**Fecal polar metabolites in mice colonized with Altered Schaedler Flora versus germ-free mice**

Feces from C57BL/6 mice colonized with the Altered Schaedler Flora, a defined eight-strain bacterial community, were compared with feces from germ-free mice. Polar metabolites were profiled by HILIC mass spectrometry in negative mode. Differences point to compounds that gut bacteria produce, transform or consume.

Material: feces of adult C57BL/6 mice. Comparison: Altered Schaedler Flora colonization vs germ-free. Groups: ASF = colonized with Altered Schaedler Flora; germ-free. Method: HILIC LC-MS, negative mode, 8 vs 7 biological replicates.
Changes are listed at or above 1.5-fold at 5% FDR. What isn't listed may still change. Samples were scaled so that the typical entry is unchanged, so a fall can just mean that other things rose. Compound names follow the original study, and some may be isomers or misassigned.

Of 63 compounds compared, 22 were higher and 19 lower in “ASF” than in “germ-free”.

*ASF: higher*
- Nicotinic acid  21-fold, 8/8 agree
- Isovaleric acid or Valeric acid or Methylbutyric acid  21-fold, 8/8 agree
- Gentisic acid  15-fold, 8/8 agree
- 1-Methyluric acid  14-fold, 8/8 agree
- 3-Carboxy-4-methyl-5-propyl-2-furanpropanoic acid  11-fold, 8/8 agree
- 2-Hydroxycaproic acid or 2-Hydroxyisocaproic acid  9.5-fold, 8/8 agree
- Cholic acid  6.8-fold, 8/8 agree
- Pantothenic acid  6.5-fold, 8/8 agree
- Xanthurenic acid  4.9-fold, 8/8 agree
- 2-Hydroxyvaleric acid or 2-Hydroxyisovaleric acid  3.9-fold, 8/8 agree
- Levoglucosan  3.9-fold, 8/8 agree
- Adenine  3.8-fold, 8/8 agree
- Homovanillic acid  3.7-fold, 8/8 agree
- Succinic acid  3.6-fold, 8/8 agree
- 2-Ketoisovaleric acid  3.5-fold, 8/8 agree
- 4-Hydroxymandelic acid  3.1-fold, 8/8 agree
- N-Acetylglutamic acid  2.8-fold, 8/8 agree
- 2-Isopropylmalic acid  2.6-fold, 8/8 agree
- Hypoxanthine  2.6-fold, 8/8 agree
- Hydroxybutyric acid or Hydroxyisobutyric acid  2.5-fold, 8/8 agree
- Ketocaproic acid or Ketoisocaproic acid  1.6-fold, 8/8 agree
- Malonic acid  1.6-fold, 8/8 agree

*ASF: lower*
- Inosine  61-fold, 8/8 agree
- Glucuronic acid  24-fold, 8/8 agree
- Hexose  16-fold, 8/8 agree
- Sorbitol  16-fold, 8/8 agree
- Dihexose  8.7-fold, 8/8 agree
- Pseudouridine  6.5-fold, 7/8 agree
- Cytidine  6.1-fold, 8/8 agree
- Uric acid  5.8-fold, 7/8 agree
- N-Acetylcarnosine  5.1-fold, 8/8 agree
- Uridine  4.5-fold, 8/8 agree
- Thymine  2.6-fold, 8/8 agree
- Xylose  2.6-fold, 8/8 agree
- Tartaric acid  2.3-fold, 7/8 agree
- Quinolinic acid  2-fold, 8/8 agree
- Ribitol  2-fold, 8/8 agree
- Folic acid  1.9-fold, 8/8 agree
- Lactic acid  1.9-fold, 8/8 agree
- Quinic acid  1.6-fold, 8/8 agree
- Glycocholic acid  1.6-fold, 6/8 agree

Inosine, glucuronic acid, hexose and sorbitol are much lower with the defined flora, consistent with bacteria consuming nucleosides, sugars and sugar alcohols. Nicotinic acid, branched short-chain acids and cholic acid rise, the last reflecting bacterial deconjugation of bile acids. Conventionally colonized mice show a largely similar pattern, so much of this shift is a general effect of colonization.